CDHR2, Cadherin-related family member 2, Homo sapiens

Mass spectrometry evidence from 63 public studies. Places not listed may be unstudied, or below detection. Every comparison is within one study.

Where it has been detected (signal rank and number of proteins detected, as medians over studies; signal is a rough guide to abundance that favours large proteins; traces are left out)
- municipal wastewater influent (microbial community with Homo sapiens) | no. 25 of 9000 (1 study)
- feces | no. 33 of 610 (1 study)
- stool | no. 26 of 370 (1 study)
- gut microbiome (microbial community with Homo sapiens) | no. 45 of 790 (1 study)
- bile | no. 77 of 2000 (2 studies, 48 to 110)
- feces (microbial community with Homo sapiens) | no. 42 of 500 (4 studies, 11 to 140)
- stool microbiome (microbial community with Homo sapiens) | no. 54 of 720 (1 study)
- intestinal organoid monolayers (Homo sapiens with microbial community) | no. 220 of 6300 (1 study)
- jejunal mucosa | no. 590 of 6400 (1 study)
- urine | no. 390 of 1300 (10 studies, middle half 310 to 500)
- amniotic fluid | no. 460 of 1700 (2 studies, 380 to 540)
- kidney tubules | no. 870 of 5000 (1 study)
- colon organoids | no. 1300 of 7400 (1 study)
- kidney tubulointerstitium | no. 1300 of 6800 (1 study)
- 3D intestinal model | no. 600 of 1100 (1 study)
- kidney cortex | no. 1300 of 4600 (2 studies, 1200 to 1400)
- ileum | no. 1100 of 3500 (1 study)
- surgical drain fluid | no. 930 of 1700 (1 study)
- intestine | no. 1100 of 2400 (2 studies, 680 to 1500)
- kidney | no. 1500 of 3900 (5 studies, 870 to 1600)
- terminal ileum | no. 1000 of 1500 (1 study)
- Caco-2 cells (Homo sapiens with Severe acute respiratory syndrome coronavirus 2) | no. 2500 of 5200 (1 study)
- AsPC-1 cells | no. 2900 of 6700 (1 study)
- bile duct | no. 2500 of 4600 (1 study)
- choroid plexus organoids | no. 3000 of 6300 (1 study)
- jejunal enterocytes | no. 3200 of 6200 (1 study)
- liver | no. 2800 of 5000 (4 studies, 2100 to 5200)
- HepG2 cells | no. 3800 of 7500 (4 studies, 970 to 6100)
- transplanted colon organoids | no. 4300 of 6700 (1 study)

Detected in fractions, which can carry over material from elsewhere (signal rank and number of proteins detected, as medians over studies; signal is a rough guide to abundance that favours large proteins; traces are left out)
- feces, insoluble pellet (microbial community with Homo sapiens) | no. 3 of 30 (1 study)
- wastewater, soluble fraction (Homo sapiens with Sus scrofa with Gallus gallus with Bos taurus with Rattus norvegicus with Mus musculus) | no. 26 of 620 (1 study)
- amniotic fluid, extracellular vesicles | no. 280 of 4100 (2 studies, 240 to 320)
- urine, extracellular vesicles | no. 630 of 2700 (3 studies, 160 to 750)

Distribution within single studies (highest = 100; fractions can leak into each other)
- AsPC-1 cells 100, Panc 10.05 cells 8

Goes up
- COVID-19 patients vs healthy controls [high-abundance-protein-depleted serum from adult humans]: 1.6-fold (n=7)
- differentiated cells vs stem cells [differentiated epithelial cells of human colon organoids grown in vitro vs stem cells of human colon organoids grown in vitro]: 8.7-fold (n=3)
- basal-out suspension culture vs Matrigel culture, both in differentiation medium for 6 days [human jejunal enteroids derived from adult stem cells]: 25-fold (n=4)
- apical-out suspension culture vs Matrigel culture, both in differentiation medium for 6 days [human jejunal enteroids derived from adult stem cells]: 51-fold (n=4)

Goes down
- term vs second trimester gestation [extracellular vesicles isolated from human amniotic fluid]: 21-fold (n=6)
- gefitinib-resistant HCC827/GR vs parental HCC827 [human HCC827 lung adenocarcinoma cells]: quantified only in HCC827 parental (n=3)
- chromophobe renal cell carcinoma tumour vs adjacent healthy kidney tissue [adjacent non-tumour kidney tissue from patients with chromophobe renal cell carcinoma]: quantified only in healthy kidney (n=10)
- postoperative leakage vs no leakage, day 3 after surgery [postoperative abdominal drain fluid from patients after pancreatic surgery]: 2.5-fold (n=14)
- temozolomide for 21 days vs untreated [human U251 glioblastoma cells under continuous temozolomide treatment]: 1.7-fold (n=5)
- CKD stage 5 vs healthy controls [urine of adult people]: 13-fold (n=6)
- CKD stage 5 vs CKD stage 1 [urine of adult people]: 9.4-fold (n=9)

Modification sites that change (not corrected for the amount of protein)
- Y200 phosphorylation (Q9BYE9): okadaic acid vs untreated [human retinal pigment epithelial cells]: 1.9-fold lower (n=3)